# RTKN2 (Rhotekin-2), Homo sapiens

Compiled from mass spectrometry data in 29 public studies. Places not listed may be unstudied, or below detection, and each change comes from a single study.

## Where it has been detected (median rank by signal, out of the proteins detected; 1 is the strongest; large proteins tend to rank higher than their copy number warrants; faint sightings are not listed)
  OE19 cells  rank 250 of 3200 (1 study)
  hepatocyte spheroids  rank 1900 of 3700 (1 study)
  2-cell embryo  rank 2500 of 6100 (1 study)
  hepatocytes  rank 2300 of 4100 (1 study)
  blastocyst  rank 3300 of 5800 (1 study)
  germinal vesicle oocytes  rank 3500 of 6000 (1 study)
  MFM223 and MDA-MB-231 cells  rank 3900 of 6900 (1 study)
  MAST109 cells  rank 5400 of 8700 (1 study)
  embryonic stem cells  rank 5600 of 8900 (1 study)
  MDA-MB-468 cells  rank 6300 of 11000 (1 study)
  Flp-In T-REx 293 cells  rank 5600 of 8300 (1 study)
  NCI-H660 cells  rank 6200 of 9500 (1 study)
  Mast97 cells  rank 6100 of 8700 (1 study)
  HEK293 cells  rank 6800 of 11000 (1 study)

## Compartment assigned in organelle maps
  cytosol  NCI-H2009 cells, NCI-H727 cells, HEK293 cells
  cytosol, including cytoskeleton  HCC827 cells, NCI-H322 cells

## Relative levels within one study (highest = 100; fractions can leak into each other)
  HCC1954 cells 100, SK-BR-3 cells 80, BT-549 cells 59, LCC2 cells 53, down to MCF7 cells 35
  HCC1143 cells 100, CAL-51 cells 91, SUM149PT cells 63, T47D cells 49, down to MDA-MB-157 cells 26
  HCC1599 cells 100, SUM185PE cells 91, MDA-MB-453 cells 72, MDA-MB-468 cells 67, down to HCC1937 cells 37
  HPB-ALL cells 100, COG-LL-332h cells 83, 380 cells 82, MHH-CALL-3 cells 77, down to DND-41 cells 12
  fractions of neural stem cells: nucleus 100, whole 48, cytosol 46

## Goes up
  human Calu-3 lung adenocarcinoma cells | ancestral SARS-CoV-2 (3 days) vs not infected | 1.3x (n=3)
  human induced pluripotent stem cells differentiated into keratinocytes in culture | day 17 of differentiation vs day 0 | 1.6x (n=5)
  human SH-SY5Y neuroblastoma cells | FT671 vs DMSO, undifferentiated | 2.1x (n=3)

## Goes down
  human Calu-3 cells | SARS-CoV-2 infection (24 h) vs mock | 1.4x (n=3)
  embryoid bodies differentiated from human H9 embryonic stem cells vs human H9 embryonic stem cells | embryoid body differentiation vs undifferentiated stem cells | 1.3x (n=3)
  embryoid bodies differentiated from human HS980 embryonic stem cells vs human HS980 embryonic stem cells | embryoid body differentiation vs undifferentiated stem cells | 1.6x (n=3)
  esophageal epithelial biopsies from adults | eosinophilic esophagitis vs healthy control | 1.6x (n=10)
  human HEK cells with inducible His-tagged SPG7 | doxycycline-induced SPG7 E409Q vs uninduced (DMSO) | 1.6x (n=5)
  human iPSC-derived cells carrying doxycycline-inducible NGN2, cultured feeder-free | day 7 of neuronal induction vs undifferentiated iPSCs | quantified only in iPSC (n=3)
  human iPSC-derived cells carrying doxycycline-inducible NGN2, cultured feeder-free | day 14 of neuronal induction vs undifferentiated iPSCs | quantified only in iPSC (n=3)
  human induced pluripotent stem cells differentiated into keratinocytes in culture | passage 0 vs day 17 of differentiation | 2.3x (n=5)
  human NCI-H660 cells | compound T (48 h) vs DMSO | 1.6x (n=3)
  human PANC-1 pancreatic cancer cells | RMC-7977 (24 h) vs DMSO | 2.6x (n=3)
  human PANC-1 pancreatic cancer cells | RMC-7977 (168 h) vs DMSO | 2.5x (n=3)
  human PC3 cells | compound T (48 h) vs DMSO | quantified only in PC3 DMSO (n=3)
  human SH-SY5Y neuroblastoma cells | differentiation for 10 days vs undifferentiated, wild type | quantified only in WT undifferentiated (n=3)

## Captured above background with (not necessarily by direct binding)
  PhastID proximity-labeling streptavidin pull-downs from human A549 cells | wild-type KRAS PhastID pull-down vs no-bait control | 80x (n=3)
  PhastID proximity-labeling streptavidin pull-downs from human A549 cells | KRAS G12C PhastID pull-down vs no-bait control | 46x (n=3)
  PhastID proximity-labeling streptavidin pull-downs from human A549 cells | KRAS G12D PhastID pull-down vs no-bait control | 21x (n=3)
  PhastID proximity-labeling streptavidin pull-downs from human A549 cells | KRAS G12V PhastID pull-down vs no-bait control | 7.8x (n=3)
  anti-FLAG pull-downs from human HCT116 cells | FLAG-KBP1 pull-down vs empty vector | 16x (n=7)
  anti-FLAG pull-downs from human HKE3 cells | FLAG-KBP1 pull-down vs empty vector | 17x (n=7)

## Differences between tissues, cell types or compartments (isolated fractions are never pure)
  human neural stem cells | nucleus vs whole cell input | 2.1x higher (n=4)
  human neural stem cells | nucleus vs cytosol | 2.1x higher (n=4)

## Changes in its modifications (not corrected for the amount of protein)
  S571 phosphorylation (Q8IZC4): human retinal pigment epithelial cells | okadaic acid vs untreated | 1.9x higher (n=3)
  S571 phosphorylation (Q8IZC4): human pluripotent stem cells differentiating into cerebral organoids | 4 days vs 0 min of differentiation | 1.6x lower (n=4)
  S571 phosphorylation (Q8IZC4): human pluripotent stem cells differentiating into cerebral organoids | 8 days vs 0 min of differentiation | 1.7x lower (n=4)